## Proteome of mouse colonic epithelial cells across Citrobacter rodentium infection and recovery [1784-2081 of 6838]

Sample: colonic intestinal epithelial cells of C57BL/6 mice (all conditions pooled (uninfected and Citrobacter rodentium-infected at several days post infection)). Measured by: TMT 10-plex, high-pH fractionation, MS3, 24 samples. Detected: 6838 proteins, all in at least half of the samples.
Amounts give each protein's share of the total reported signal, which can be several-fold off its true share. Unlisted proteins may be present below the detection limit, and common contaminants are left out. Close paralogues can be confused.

Activated RNA polymerase II transcriptional coactivator p15 (Sub1) [P11031]: 0.013%; Phosphatidylinositol transfer protein beta isoform (Pitpnb) [P53811]: 0.013%; Prenylcysteine oxidase 1 (Pcyox1) [Q9CQF9]: 0.013%; Amyloid-beta precursor protein (App) [P12023]: 0.013%; Rab15 effector protein (Rep15) [Q9D7T1]: 0.013%; Pyridoxal phosphate homeostasis protein (Plpbp) [Q9Z2Y8]: 0.013%; Ferritin heavy chain (Fth1) [P09528]: 0.013%; RNA cytidine acetyltransferase (Nat10) [Q8K224]: 0.013%; Phosducin-like protein 3 (Pdcl3) [Q8BVF2]: 0.013%; Tripartite motif-containing protein 16 (Trim16) [Q99PP9]: 0.013%; Cytochrome c oxidase assembly factor 7 (Coa7) [Q921H9]: 0.012%; Calponin-1 (Cnn1) [Q08091]: 0.012%; NADH dehydrogenase [ubiquinone] iron-sulfur protein 5 (Ndufs5) [Q99LY9]: 0.012%; Protein PALS2 (Pals2) [Q9JLB0]: 0.012%; Integrin beta-6 (Itgb6) [Q9Z0T9]: 0.012%; Tumor necrosis factor receptor type 1-associated DEATH domain protein (Tradd) [Q3U0V2]: 0.012%; Mitogen-activated protein kinase 1 (Mapk1) [P63085]: 0.012%; Eukaryotic translation initiation factor 3 subunit E (Eif3e) [P60229]: 0.012%; DNA replication licensing factor MCM4 (Mcm4) [P49717]: 0.012%.
Protein phosphatase 1A (Ppm1a) [P49443]: 0.012%; Transmembrane protein 87A (Tmem87a) [Q8BXN9]: 0.012%; Ethanolamine-phosphate cytidylyltransferase (Pcyt2) [Q922E4]: 0.012%; Nuclear pore complex protein Nup54 (Nup54) [Q8BTS4]: 0.012%; Zinc finger CCHC domain-containing protein 8 (Zcchc8) [Q9CYA6]: 0.012%; CD82 antigen (Cd82) [P40237]: 0.012%; Z-DNA-binding protein 1 (Zbp1) [Q9QY24]: 0.012%; Syntaxin-binding protein 2 (Stxbp2) [Q64324]: 0.012%; Nuclear cap-binding protein subunit 1 (Ncbp1) [Q3UYV9]: 0.012%; Methionine aminopeptidase 1 (Metap1) [Q8BP48]: 0.012%; Ig alpha chain C region (P01878): 0.012%; AP2-associated protein kinase 1 (Aak1) [Q3UHJ0]: 0.012%; Rho-related GTP-binding protein RhoG (Rhog) [P84096]: 0.012%; Poly(rC)-binding protein 2 (Pcbp2) [Q61990]: 0.012%; Ubiquitin-protein ligase E3A (Ube3a) [O08759]: 0.012%; Transforming growth factor-beta-induced protein ig-h3 (Tgfbi) [P82198]: 0.012%; F-BAR domain only protein 2 (Fcho2) [Q3UQN2]: 0.012%; Programmed cell death protein 4 (Pdcd4) [Q61823]: 0.012%; Scaffold protein ILK (Ilk) [O55222]: 0.012%.
GPI-anchor transamidase component PIGT (Pigt) [Q8BXQ2]: 0.012%; Adenylosuccinate lyase (Adsl) [P54822]: 0.012%; Calcium and integrin-binding protein 1 (Cib1) [Q9Z0F4]: 0.012%; Protein XRP2 (Rp2) [Q9EPK2]: 0.012%; Protein-L-isoaspartate(D-aspartate) O-methyltransferase (Pcmt1) [P23506]: 0.012%; Sodium/hydrogen exchanger 3 (Slc9a3) [G3X939]: 0.012%; Protein BNIP5 (Bnip5) [Q8CC96]: 0.012%; Glutaryl-CoA dehydrogenase, mitochondrial (Gcdh) [Q60759]: 0.012%; Malonyl-CoA decarboxylase, mitochondrial (Mlycd) [Q99J39]: 0.012%; Annexin A8 (Anxa8) [O35640]: 0.012%; Synaptosomal-associated protein 23 (Snap23) [O09044]: 0.012%; Protein HID1 (Hid1) [Q8R1F6]: 0.012%; Stromal membrane-associated protein 1 (Smap1) [Q91VZ6]: 0.012%; Quinone oxidoreductase (Cryz) [P47199]: 0.012%; Regulation of nuclear pre-mRNA domain-containing protein 1B (Rprd1b) [Q9CSU0]: 0.012%; NAD(P)H-hydrate epimerase (Naxe) [Q8K4Z3]: 0.012%; Pre-mRNA 3'-end-processing factor FIP1 (Fip1l1) [Q9D824]: 0.012%; Protein numb homolog (Numb) [Q9QZS3]: 0.012%; Peroxisomal 2,4-dienoyl-CoA reductase [(3E)-enoyl-CoA-producing] (Decr2) [Q9WV68]: 0.012%.
Ubiquinone biosynthesis monooxygenase COQ6, mitochondrial (Coq6) [Q8R1S0]: 0.012%; Conserved oligomeric Golgi complex subunit 2 (Cog2) [Q921L5]: 0.012%; Protein Noxp20 (Fam114a1) [Q9D281]: 0.012%; Ubiquitin carboxyl-terminal hydrolase 15 (Usp15) [Q8R5H1]: 0.012%; Mitochondrial potassium channel ATP-binding subunit (Abcb8) [Q9CXJ4]: 0.012%; Polypyrimidine tract-binding protein 3 (Ptbp3) [Q8BHD7]: 0.012%; Interferon-induced, double-stranded RNA-activated protein kinase (Eif2ak2) [Q03963]: 0.012%; Metaxin-1 (Mtx1) [P47802]: 0.012%; AT-rich interactive domain-containing protein 1B (Arid1b) [E9Q4N7]: 0.012%; Guanine nucleotide-binding protein G(I)/G(S)/G(T) subunit beta-1 (Gnb1) [P62874]: 0.012%; Kinesin-like protein KIF1C (Kif1c) [O35071]: 0.012%; Proteasome subunit beta type-1 (Psmb1) [O09061]: 0.012%; Ras-responsive element-binding protein 1 (Rreb1) [Q3UH06]: 0.012%; Microtubule-associated protein RP/EB family member 1 (Mapre1) [Q61166]: 0.012%; Diamine oxidase [copper-containing] (Aoc1) [Q8JZQ5]: 0.012%; FERM, ARHGEF and pleckstrin domain-containing protein 1 (Farp1) [F8VPU2]: 0.012%; Peptidyl-prolyl cis-trans isomerase FKBP3 (Fkbp3) [Q62446]: 0.012%; Protein sel-1 homolog 3 (Sel1l3) [Q80TS8]: 0.012%; Integrator complex subunit 3 (Ints3) [Q7TPD0]: 0.012%.
NADH dehydrogenase [ubiquinone] 1 alpha subcomplex subunit 2 (Ndufa2) [Q9CQ75]: 0.012%; Splicing factor 3B subunit 5 (Sf3b5) [Q923D4]: 0.012%; Integrin alpha-5 (Itga5) [P11688]: 0.012%; Transportin-1 (Tnpo1) [Q8BFY9]: 0.012%; FYVE and coiled-coil domain-containing protein 1 (Fyco1) [Q8VDC1]: 0.012%; Polypeptide N-acetylgalactosaminyltransferase 10 (Galnt10) [Q6P9S7]: 0.012%; Nectin-2 (Nectin2) [P32507]: 0.012%; Methyl-CpG-binding domain protein 2 (Mbd2) [Q9Z2E1]: 0.012%; Mannose-6-phosphate isomerase (Mpi) [Q924M7]: 0.012%; Membrane-associated guanylate kinase, WW and PDZ domain-containing protein 1 (Magi1) [Q6RHR9]: 0.012%; Serine/arginine-rich splicing factor 4 (Srsf4) [Q8VE97]: 0.012%; Plasminogen (Plg) [P20918]: 0.012%; Protein FAM3C (Fam3c) [Q91VU0]: 0.012%; Indoleamine 2,3-dioxygenase 1 (Ido1) [P28776]: 0.012%; Nuclear protein localization protein 4 homolog (Nploc4) [P60670]: 0.012%; Large ribosomal subunit protein eL19 (Rpl19) [P84099]: 0.012%; U2 small nuclear ribonucleoprotein B'' (Snrpb2) [Q9CQI7]: 0.012%; Acyl-protein thioesterase 2 (Lypla2) [Q9WTL7]: 0.012%; Aldose reductase-related protein 2 (Akr1b8) [P45377]: 0.012%.
Diacylglycerol kinase alpha (Dgka) [O88673]: 0.012%; Nuclear pore glycoprotein p62 (Nup62) [Q63850]: 0.012%; AP-1 complex subunit gamma-like 2 (Ap1g2) [O88512]: 0.012%; Chitinase domain-containing protein 1 (Chid1) [Q922Q9]: 0.012%; Beta-2-glycoprotein 1 (Apoh) [Q01339]: 0.012%; Zinc finger CCCH domain-containing protein 14 (Zc3h14) [Q8BJ05]: 0.012%; SWI/SNF-related matrix-associated actin-dependent regulator of chromatin subfamily E member 1 (Smarce1) [O54941]: 0.012%; SUN domain-containing protein 2 (Sun2) [Q8BJS4]: 0.012%; Monoacylglycerol lipase ABHD6 (Abhd6) [Q8R2Y0]: 0.012%; Proteasome subunit alpha type-2 (Psma2) [P49722]: 0.012%; Adenosine 5'-monophosphoramidase HINT2 (Hint2) [Q9D0S9]: 0.012%; Activator of 90 kDa heat shock protein ATPase homolog 1 (Ahsa1) [Q8BK64]: 0.012%; Cyclic GMP-AMP phosphodiesterase SMPDL3A (Smpdl3a) [P70158]: 0.012%; Large ribosomal subunit protein mL38 (Mrpl38) [Q8K2M0]: 0.012%; Spliceosome associated factor 3, U4/U6 recycling protein (Sart3) [Q9JLI8]: 0.012%; NFX1-type zinc finger-containing protein 1 (Znfx1) [Q8R151]: 0.012%; CD44 antigen (Cd44) [P15379]: 0.012%; Nucleosome assembly protein 1-like 4 (Nap1l4) [Q78ZA7]: 0.012%; Protein transport protein Sec61 subunit beta (Sec61b) [Q9CQS8]: 0.012%.
Large ribosomal subunit protein mL45 (Mrpl45) [Q9D0Q7]: 0.012%; Serine/threonine-protein kinase 10 (Stk10) [O55098]: 0.012%; Sorbin and SH3 domain-containing protein 2 (Sorbs2) [Q3UTJ2]: 0.012%; La-related protein 7 (Larp7) [Q05CL8]: 0.012%; Terminal uridylyltransferase 7 (Tut7) [Q5BLK4]: 0.012%; Serine/threonine-protein kinase VRK1 (Vrk1) [Q80X41]: 0.012%; H-2 class I histocompatibility antigen, K-B alpha chain (H2-K1) [P01901]: 0.012%; GPI inositol-deacylase (Pgap1) [Q3UUQ7]: 0.012%; SUMO-activating enzyme subunit 1 (Sae1) [Q9R1T2]: 0.012%; Small ribosomal subunit protein mS26 (Mrps26) [Q80ZS3]: 0.012%; Beta-mannosidase (Manba) [Q8K2I4]: 0.012%; Exocyst complex component 4 (Exoc4) [O35382]: 0.012%; Integrin alpha-3 (Itga3) [Q62470]: 0.012%; TOM1-like protein 2 (Tom1l2) [Q5SRX1]: 0.012%; Acyl-coenzyme A thioesterase 13 (Acot13) [Q9CQR4]: 0.012%; Aminopeptidase N (Anpep) [P97449]: 0.012%; Calmodulin-regulated spectrin-associated protein 3 (Camsap3) [Q80VC9]: 0.012%; PEST proteolytic signal-containing nuclear protein (Pcnp) [Q6P8I4]: 0.012%; Coatomer subunit gamma-2 (Copg2) [Q9QXK3]: 0.012%.
NmrA-like family domain-containing protein 1 (Nmral1) [Q8K2T1]: 0.012%; Intersectin-2 (Itsn2) [Q9Z0R6]: 0.012%; Macrophage-capping protein (Capg) [P24452]: 0.012%; Procollagen galactosyltransferase 1 (Colgalt1) [Q8K297]: 0.012%; Syntaxin-5 (Stx5) [Q8K1E0]: 0.012%; Rab3 GTPase-activating protein non-catalytic subunit (Rab3gap2) [Q8BMG7]: 0.012%; Palmitoyltransferase ZDHHC5 (Zdhhc5) [Q8VDZ4]: 0.012%; Galectin-3-binding protein (Lgals3bp) [Q07797]: 0.012%; WD repeat-containing protein 82 (Wdr82) [Q8BFQ4]: 0.012%; Epoxide hydrolase 1 (Ephx1) [Q9D379]: 0.012%; UV excision repair protein RAD23 homolog B (Rad23b) [P54728]: 0.012%; Choline transporter-like protein 1 (Slc44a1) [Q6X893]: 0.012%; mRNA cap guanine-N(7) methyltransferase (Rnmt) [Q9D0L8]: 0.012%; GDH/6PGL endoplasmic bifunctional protein (H6pd) [Q8CFX1]: 0.012%; Double-stranded RNA-specific adenosine deaminase (Adar) [Q99MU3]: 0.012%; Insulin-like peptide INSL5 (Insl5) [Q9WUG6]: 0.011%; Insulin-like growth factor 2 mRNA-binding protein 2 (Igf2bp2) [Q5SF07]: 0.011%; Aspartate--tRNA ligase, mitochondrial (Dars2) [Q8BIP0]: 0.011%; Sorting nexin-3 (Snx3) [O70492]: 0.011%.
Sodium/hydrogen exchanger 1 (Slc9a1) [Q61165]: 0.011%; Pericentrin (Pcnt) [P48725]: 0.011%; Vacuolar protein sorting-associated protein 26A (Vps26a) [P40336]: 0.011%; Lon protease homolog 2, peroxisomal (Lonp2) [Q9DBN5]: 0.011%; NXPE family member 4 (Nxpe4) [Q52KP5]: 0.011%; Inosine triphosphate pyrophosphatase (Itpa) [Q9D892]: 0.011%; LRP chaperone MESD (Mesd) [Q9ERE7]: 0.011%; Ubiquitin carboxyl-terminal hydrolase isozyme L5 (Uchl5) [Q9WUP7]: 0.011%; Neutrophilic granule protein (Ngp) [O08692]: 0.011%; Casein kinase II subunit beta (Csnk2b) [P67871]: 0.011%; Exportin-7 (Xpo7) [Q9EPK7]: 0.011%; Phenylalanine--tRNA ligase, mitochondrial (Fars2) [Q99M01]: 0.011%; Mitochondrial peptide methionine sulfoxide reductase (Msra) [Q9D6Y7]: 0.011%; CD151 antigen (Cd151) [O35566]: 0.011%; Cullin-1 (Cul1) [Q9WTX6]: 0.011%; RNA polymerase II-associated factor 1 homolog (Paf1) [Q8K2T8]: 0.011%; U4/U6 small nuclear ribonucleoprotein Prp31 (Prpf31) [Q8CCF0]: 0.011%; Protein 4.1 (Epb41) [P48193]: 0.011%; 5'-3' exoribonuclease 1 (Xrn1) [P97789]: 0.011%.
TRIO and F-actin-binding protein (Triobp) [Q99KW3]: 0.011%; Microsomal triglyceride transfer protein large subunit (Mttp) [O08601]: 0.011%; Plasma alpha-L-fucosidase (Fuca2) [Q99KR8]: 0.011%; Ubiquitin carboxyl-terminal hydrolase isozyme L3 (Uchl3) [Q9JKB1]: 0.011%; PDZ domain-containing protein 11 (Pdzd11) [Q9CZG9]: 0.011%; Glutamine synthetase (Glul) [P15105]: 0.011%; Ras-related protein Rab-21 (Rab21) [P35282]: 0.011%; ADP-ribosylation factor 4 (Arf4) [P61750]: 0.011%; Growth factor receptor-bound protein 2 (Grb2) [Q60631]: 0.011%; Laminin subunit beta-3 (Lamb3) [Q61087]: 0.011%; Protein PML (Pml) [Q60953]: 0.011%; Signal peptidase complex subunit 2 (Spcs2) [Q9CYN2]: 0.011%; Integrin beta-2 (Itgb2) [P11835]: 0.011%; Solute carrier family 25 member 35 (Slc25a35) [Q5SWT3]: 0.011%; Protein NipSnap homolog 1 (Nipsnap1) [O55125]: 0.011%; Beta-galactoside alpha-2,6-sialyltransferase 1 (St6gal1) [Q64685]: 0.011%; Transcription factor BTF3 (Btf3) [Q64152]: 0.011%; General transcription factor IIF subunit 2 (Gtf2f2) [Q8R0A0]: 0.011%; GRIP and coiled-coil domain-containing protein 1 (Gcc1) [Q9D4H2]: 0.011%.
Guanine nucleotide-binding protein G(i) subunit alpha-2 (Gnai2) [P08752]: 0.011%; Survival of motor neuron-related-splicing factor 30 (Smndc1) [Q8BGT7]: 0.011%; Pleiotropic regulator 1 (Plrg1) [Q922V4]: 0.011%; ATP-dependent RNA helicase DDX18 (Ddx18) [Q8K363]: 0.011%; Eukaryotic translation initiation factor 3 subunit F (Eif3f) [Q9DCH4]: 0.011%; V-type proton ATPase subunit F (Atp6v1f) [Q9D1K2]: 0.011%; Ras-related protein Rap-1b (Rap1b) [Q99JI6]: 0.011%; Large ribosomal subunit protein eL33 (Rpl35a) [O55142]: 0.011%; Leucine-rich repeat-containing protein 1 (Lrrc1) [Q80VQ1]: 0.011%; Anoctamin-10 (Ano10) [Q8BH79]: 0.011%; Glucocorticoid receptor (Nr3c1) [P06537]: 0.011%; Pre-B-cell leukemia transcription factor-interacting protein 1 (Pbxip1) [Q3TVI8]: 0.011%; Riboflavin kinase (Rfk) [Q8CFV9]: 0.011%; Holocytochrome c-type synthase (Hccs) [P53702]: 0.011%; Tyrosine-protein phosphatase non-receptor type 23 (Ptpn23) [Q6PB44]: 0.011%; Polymerase delta-interacting protein 2 (Poldip2) [Q91VA6]: 0.011%; Zinc finger protein ubi-d4 (Dpf2) [Q61103]: 0.011%; Protein disulfide-isomerase TMX3 (Tmx3) [Q8BXZ1]: 0.011%; Protein MON2 homolog (Mon2) [Q80TL7]: 0.011%.
A-kinase anchor protein 8 (Akap8) [Q9DBR0]: 0.011%; DBIRD complex subunit ZNF326 (Znf326) [O88291]: 0.011%; Dolichyl-phosphate beta-glucosyltransferase (Alg5) [Q9DB25]: 0.011%; DNA replication licensing factor MCM5 (Mcm5) [P49718]: 0.011%; Cleavage and polyadenylation specificity factor subunit 5 (Nudt21) [Q9CQF3]: 0.011%; NHP2-like protein 1 (Snu13) [Q9D0T1]: 0.011%; Glutamate--cysteine ligase catalytic subunit (Gclc) [P97494]: 0.011%; Filamin-binding LIM protein 1 (Fblim1) [Q71FD7]: 0.011%; NADH dehydrogenase [ubiquinone] 1 beta subcomplex subunit 9 (Ndufb9) [Q9CQJ8]: 0.011%; Mitochondrial 2-oxoglutarate/malate carrier protein (Slc25a11) [Q9CR62]: 0.011%; Sideroflexin-1 (Sfxn1) [Q99JR1]: 0.011%; Serine--tRNA ligase, mitochondrial (Sars2) [Q9JJL8]: 0.011%; Immunity-related GTPase family M protein 1 (Irgm1) [Q60766]: 0.011%; Tax1-binding protein 1 homolog (Tax1bp1) [Q3UKC1]: 0.011%; Engulfment and cell motility protein 3 (Elmo3) [Q8BYZ7]: 0.011%; H-2 class II histocompatibility antigen, A-U alpha chain (H2-Aa) [P14438]: 0.011%; Protein lin-7 homolog C (Lin7c) [O88952]: 0.011%; Protein FAM83E (Fam83e) [Q80XS7]: 0.011%; Rab GDP dissociation inhibitor alpha (Gdi1) [P50396]: 0.011%.
COP9 signalosome complex subunit 2 (Cops2) [P61202]: 0.011%; THO complex subunit 4 (Alyref) [O08583]: 0.011%; Spectrin alpha chain, erythrocytic 1 (Spta1) [P08032]: 0.011%; V-type proton ATPase subunit d 1 (Atp6v0d1) [P51863]: 0.011%; Ras-related protein Rab-3D (Rab3d) [P35276]: 0.011%; Ras suppressor protein 1 (Rsu1) [Q01730]: 0.011%; Calpain-13 (Capn13) [Q3UW68]: 0.011%; SAP domain-containing ribonucleoprotein (Sarnp) [Q9D1J3]: 0.011%; Syntaxin-4 (Stx4) [P70452]: 0.011%; Nucleoporin SEH1 (Seh1l) [Q8R2U0]: 0.011%; Tuftelin-interacting protein 11 (Tfip11) [Q9ERA6]: 0.011%; Putative RNA-binding protein Luc7-like 2 (Luc7l2) [Q7TNC4]: 0.011%; Importin-7 (Ipo7) [Q9EPL8]: 0.011%; AP-1 complex subunit mu-2 (Ap1m2) [Q9WVP1]: 0.011%; RNA-binding protein 15 (Rbm15) [Q0VBL3]: 0.011%; RNA polymerase-associated protein CTR9 homolog (Ctr9) [Q62018]: 0.011%; DNA replication licensing factor MCM7 (Mcm7) [Q61881]: 0.011%; Transcriptional regulator protein Pur-beta (Purb) [O35295]: 0.011%; Galectin-1 (Lgals1) [P16045]: 0.011%.
Iron-sulfur cluster assembly enzyme ISCU (Iscu) [Q9D7P6]: 0.011%; DNA replication licensing factor MCM2 (Mcm2) [P97310]: 0.011%; Synaptosomal-associated protein 29 (Snap29) [Q9ERB0]: 0.011%; Chloride intracellular channel protein 6 (Clic6) [Q8BHB9]: 0.011%; Dyslexia-associated protein KIAA0319-like protein (Kiaa0319l) [Q8K135]: 0.011%; WD repeat-containing protein 11 (Wdr11) [Q8K1X1]: 0.011%; Protein PALS1 (Pals1) [Q9JLB2]: 0.011%; Transmembrane protease serine 4 (Tmprss4) [Q8VCA5]: 0.011%; Developmentally-regulated GTP-binding protein 1 (Drg1) [P32233]: 0.011%; Alpha-parvin (Parva) [Q9EPC1]: 0.011%; Argininosuccinate synthase (Ass1) [P16460]: 0.011%; Mitotic spindle assembly checkpoint protein MAD1 (Mad1l1) [Q9WTX8]: 0.011%; Serine/threonine-protein kinase OSR1 (Oxsr1) [Q6P9R2]: 0.011%; Acetyl-coenzyme A synthetase, cytoplasmic (Acss2) [Q9QXG4]: 0.011%; Metalloreductase STEAP3 (Steap3) [Q8CI59]: 0.011%; Zinc finger and BTB domain-containing protein 7A (Zbtb7a) [O88939]: 0.011%; Transcriptional repressor p66-beta (Gatad2b) [Q8VHR5]: 0.011%; Alpha-centractin (Actr1a) [P61164]: 0.011%; Multiple inositol polyphosphate phosphatase 1 (Minpp1) [Q9Z2L6]: 0.011%.
Exocyst complex component 5 (Exoc5) [Q3TPX4]: 0.011%; Protein VAC14 homolog (Vac14) [Q80WQ2]: 0.011%; Ubiquitin-associated protein 2 (Ubap2) [Q91VX2]: 0.011%; Protein FAM98B (Fam98b) [Q80VD1]: 0.011%; Syntaxin-12 (Stx12) [Q9ER00]: 0.011%; Rho GTPase-activating protein 12 (Arhgap12) [Q8C0D4]: 0.011%; Large ribosomal subunit protein uL15m (Mrpl15) [Q9CPR5]: 0.011%; Serine/threonine-protein phosphatase 4 regulatory subunit 3A (Ppp4r3a) [Q6P2K6]: 0.011%; 5'-AMP-activated protein kinase catalytic subunit alpha-1 (Prkaa1) [Q5EG47]: 0.011%; Erlin-1 (Erlin1) [Q91X78]: 0.011%; Translational activator of cytochrome c oxidase 1 (Taco1) [Q8K0Z7]: 0.011%; Glyoxylate reductase/hydroxypyruvate reductase (Grhpr) [Q91Z53]: 0.011%; Glutaredoxin-1 (Glrx) [Q9QUH0]: 0.011%; Glutamate--cysteine ligase regulatory subunit (Gclm) [O09172]: 0.011%; Histone deacetylase complex subunit SAP18 (Sap18) [O55128]: 0.011%; Vacuolar protein sorting-associated protein 29 (Vps29) [Q9QZ88]: 0.011%; Rab GTPase-binding effector protein 2 (Rabep2) [Q91WG2]: 0.011%; Plakophilin-1 (Pkp1) [P97350]: 0.011%; Poly(A) RNA polymerase, mitochondrial (Mtpap) [Q9D0D3]: 0.011%.
T-cell-specific guanine nucleotide triphosphate-binding protein 2 (Tgtp2) [Q3T9E4]: 0.011%; Protein canopy homolog 4 (Cnpy4) [Q8BQ47]: 0.011%; Protein PRRC1 (Prrc1) [Q3UPH1]: 0.01%; Ubiquitin carboxyl-terminal hydrolase 39 (Usp39) [Q3TIX9]: 0.01%; Golgi phosphoprotein 3 (Golph3) [Q9CRA5]: 0.01%; Barrier-to-autointegration factor (Banf1) [O54962]: 0.01%; Unconventional myosin-XIX (Myo19) [Q5SV80]: 0.01%; Chromogranin-A (Chga) [P26339]: 0.01%; RNA polymerase-associated protein RTF1 homolog (Rtf1) [A2AQ19]: 0.01%; cGMP-dependent 3',5'-cyclic phosphodiesterase (Pde2a) [Q922S4]: 0.01%; Kunitz-type protease inhibitor 2 (Spint2) [Q9WU03]: 0.01%; Nascent polypeptide-associated complex subunit alpha, muscle-specific form (Naca) [P70670]: 0.01%; Ras-related protein Rab-11A (Rab11a) [P62492]: 0.01%.